Uncharacterized protein (TCDM_08151), Trypanosoma cruzi

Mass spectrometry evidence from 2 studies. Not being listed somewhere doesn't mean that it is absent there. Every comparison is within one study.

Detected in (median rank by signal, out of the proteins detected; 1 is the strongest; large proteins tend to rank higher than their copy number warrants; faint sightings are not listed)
* cultured cells (Trypanosoma cruzi with Rattus norvegicus) [rank 470 of 3100 (1 study)]
* cultured cells [rank 980 of 3400 (2 studies, 900 to 1100)]

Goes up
* metacyclic trypomastigotes vs epimastigotes — Trypanosoma cruzi Sylvio X10 metacyclic trypomastigotes purified from culture vs Trypanosoma cruzi Sylvio X10 epimastigotes from axenic culture — 1.6-fold (n=4)
* amastigotes vs epimastigotes — Trypanosoma cruzi Sylvio X10 amastigotes purified from infected H9-C2 cardiomyocyte cultures vs Trypanosoma cruzi Sylvio X10 epimastigotes from axenic culture — 1.9-fold (n=4)
* cell-derived trypomastigotes vs epimastigotes — Trypanosoma cruzi Sylvio X10 cell culture-derived trypomastigotes from infected H9-C2 cardiomyocyte cultures vs Trypanosoma cruzi Sylvio X10 epimastigotes from axenic culture — 1.4-fold (n=4)